== mtSSB (Single-stranded DNA-binding protein, mitochondrial) in Drosophila melanogaster ==

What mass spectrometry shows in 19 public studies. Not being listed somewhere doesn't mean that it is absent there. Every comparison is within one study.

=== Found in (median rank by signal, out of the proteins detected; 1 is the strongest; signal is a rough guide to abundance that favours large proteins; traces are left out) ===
- prepupa; rank 1100 of 6900 (1 study)
- embryo; rank 640 of 1600 (1 study)
- S2 cells; rank 770 of 1400 (1 study)
- S2 cells (Drosophila melanogaster with Cricket paralysis virus); rank 790 of 1400 (1 study)
- S2R+ cells; rank 1400 of 4200 (1 study)
- whole body; rank 1700 of 4900 (2 studies, 1300 to 2000)
- head; rank 2100 of 5300 (3 studies, 1800 to 2500)
- larva; rank 2100 of 5100 (2 studies, 1800 to 2400)
- testis; rank 2700 of 5700 (1 study)

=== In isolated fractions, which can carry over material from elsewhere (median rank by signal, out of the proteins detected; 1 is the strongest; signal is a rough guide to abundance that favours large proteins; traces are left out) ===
- L2-4 cells, chromatin; rank 47 of 3400 (1 study)
- L2-4 cells, soluble nuclear extract; rank 130 of 3800 (1 study)
- embryo, nucleus; rank 170 of 3600 (1 study)
- L2-4 cells, membranes; rank 240 of 3900 (1 study)
- L2-4 cells, final pellet; rank 240 of 3300 (1 study)
- L2-4 cells, cytoplasm; rank 530 of 3300 (1 study)
- Kc167 cells, nucleus; rank 540 of 3600 (1 study)
- S2 cells, lipid droplets; rank 1000 of 4100 (1 study)

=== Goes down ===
- dissected guts of adult male Drosophila melanogaster | P. entomophila infection (16 h) vs uninfected | 1.5× (n=5)
- dissected guts of adult female Drosophila melanogaster | P. entomophila infection (16 h) vs uninfected | 2.5× (n=5)
- Drosophila S2R+ cells | Fl(2)d knockdown vs lacZ control knockdown | 1.7× (n=4)

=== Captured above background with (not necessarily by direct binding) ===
- anti-FLAG pull-downs from Drosophila melanogaster OSCs expressing Shu-FLAG vs anti-FLAG pull-downs from Drosophila melanogaster OSCs expressing luciferase-FLAG | Shu-FLAG pull-down vs luciferase-FLAG pull-down | quantified only in Shu-FLAG (n=3)
- anti-GFP pull-downs from ovaries of transgenic Drosophila melanogaster flies | Hrp48-GFP pull-down vs GFP alone | 440× (n=3)
- anti-GFP pull-downs from ovaries of transgenic Drosophila melanogaster flies | Vasa-GFP pull-down vs GFP alone | 190× (n=3)
- anti-FLAG pull-downs from Drosophila melanogaster ovaries | H2A.Z-FlagHA pull-down vs control pull-down | quantified only in H2A.Z bait (n=3)
- anti-Myc immunoprecipitates from Drosophila melanogaster S2 cells | Myc::Ecd wild-type pull-down vs mock | 2.3× (n=4)
- anti-Myc immunoprecipitates from Drosophila melanogaster S2 cells | Myc::Ecd del34 pull-down vs mock | 2.4× (n=4)